Title: secernin 3 (SCRN3) in Equus caballus

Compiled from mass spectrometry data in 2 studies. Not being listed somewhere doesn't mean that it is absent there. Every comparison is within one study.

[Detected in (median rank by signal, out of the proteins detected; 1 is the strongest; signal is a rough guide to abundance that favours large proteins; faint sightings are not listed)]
left ventricle — #1300 of 3600 (2 studies, 750 to 1900)
left atrium — #1400 of 3800 (2 studies, 940 to 1900)
right atrium — #1600 of 3900 (2 studies, 960 to 2200)
right ventricle — #2100 of 4600 (1 study)